# SLC1A3, Amino acid transporter in Sus scrofa

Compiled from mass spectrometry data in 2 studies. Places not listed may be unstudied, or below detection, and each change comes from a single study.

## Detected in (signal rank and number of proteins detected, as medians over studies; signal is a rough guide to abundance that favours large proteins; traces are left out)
- cerebral cortex — rank 100 of 4600 (1 study)
- caudate nucleus — rank 130 of 5100 (1 study)
- cerebral cortex — rank 26 of 44 (1 study)